# Protein Wnt-11 (WNT11) in Homo sapiens

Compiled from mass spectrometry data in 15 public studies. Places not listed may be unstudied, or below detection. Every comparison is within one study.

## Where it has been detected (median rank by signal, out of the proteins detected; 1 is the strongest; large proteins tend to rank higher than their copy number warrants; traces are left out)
- cardiac organoids	rank 1700 of 6600 (1 study)
- iPSC-derived cardiac cells	rank 3400 of 6800 (1 study)
- Caco-2 cells	rank 3200 of 5200 (1 study)
- midbrain organoids	rank 4100 of 6300 (1 study)
- cerebral organoids	rank 5200 of 7800 (1 study)
- lentoid bodies	rank 5500 of 8700 (1 study)
- iPSC-derived cardiomyocytes	rank 7500 of 11000 (1 study)

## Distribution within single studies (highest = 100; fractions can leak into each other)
- HCC1569 cells 100, HCC70 cells 14, BT-549 cells 11, HCC1937 cells 9, down to SK-BR-3 cells 5
- HCC2157 cells 100, HCC1599 cells 19, HCC1937 cells 13, SUM185PE cells 12, down to MDA-MB-468 cells 9

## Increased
- embryoid bodies differentiated from human HS980 embryonic stem cells vs human HS980 embryonic stem cells; embryoid body differentiation vs undifferentiated stem cells: 1.4-fold (n=3)
- induced hepatocytes differentiated from human iPSCs in culture vs human induced pluripotent stem cells; induced hepatocytes vs iPSCs, both control: quantified only in iHep control (n=5)
- human iPSC-derived cardiomyocytes; day 60 vs day 5 of maturation, cTnC D65A mutant: quantified only in D65A day 60 flat (n=3)
- human Ff-I01 iPSCs differentiated into hepatocyte-like cells in 2D culture; day 9 of differentiation vs day 0 iPSCs: 6.6-fold (n=3)
- human Ff-I01 iPSCs differentiated into hepatocyte-like cells in 2D culture; day 11 of differentiation vs day 0 iPSCs: 37-fold (n=3)
- human Ff-I01 iPSCs differentiated into hepatocyte-like cells in 2D culture; day 13 of differentiation vs day 0 iPSCs: 25-fold (n=3)
- human Ff-I01 iPSCs differentiated into hepatocyte-like cells in 2D culture; day 17 of differentiation vs day 0 iPSCs: 10-fold (n=2)
- human Ff-I01 iPSCs differentiated into hepatocyte-like cells in 2D culture; day 21 of differentiation vs day 0 iPSCs: 3-fold (n=3)
- early-stage non-small cell lung cancer tumours; large cell neuroendocrine carcinoma vs adenocarcinoma: 4.3-fold (n=10)
- human MEG-01 megakaryoblastic cells; wild-type FLI1 overexpression vs empty vector: 3.1-fold (n=4)